**UGT72D1 – UDP-glycosyltransferase 72D1 in Arabidopsis thaliana**

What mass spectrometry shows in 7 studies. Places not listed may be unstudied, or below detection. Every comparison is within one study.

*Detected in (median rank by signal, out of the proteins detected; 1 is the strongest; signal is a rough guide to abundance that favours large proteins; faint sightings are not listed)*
- seed; no. 640 of 1400 (3 studies, 450 to 690)
- seedling; no. 3900 of 5900 (2 studies, 3400 to 4400)

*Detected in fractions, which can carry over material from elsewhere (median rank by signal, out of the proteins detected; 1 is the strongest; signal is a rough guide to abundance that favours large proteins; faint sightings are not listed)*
- seed, monosomes; no. 980 of 6300 (1 study)
- seed, polysomes; no. 1100 of 6400 (1 study)

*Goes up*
- seeds of Arabidopsis thaliana accession Cvi-0 vs seeds of Arabidopsis thaliana accession Col-0; Cvi-0 vs Col-0, imbibed seeds, monosomal fraction: 5.2-fold (n=3)
- seeds of Arabidopsis thaliana accession Cvi-0 vs seeds of Arabidopsis thaliana accession Col-0; Cvi-0 vs Col-0, imbibed seeds, polysomal fraction: 3-fold (n=3)
- Arabidopsis thaliana plants; carbon starvation vs control with carbon, in atg5 knockout: 1.5-fold (n=4)
- Arabidopsis thaliana plants; carbon starvation vs control with carbon, in atg8 nine-gene mutant: 1.7-fold (n=4)

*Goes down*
- seeds of Arabidopsis thaliana Col-0; 48 h vs 26 h after imbibition: 4.3-fold (n=3)
- whole seedlings of Arabidopsis thaliana Col-0 grown 3 days in the dark; 72 h white light vs 0 h (etiolated): 2.4-fold (n=3)
- whole seedlings of Arabidopsis thaliana Col-0 grown 3 days in the dark; 96 h white light vs 0 h (etiolated): 6.2-fold (n=3)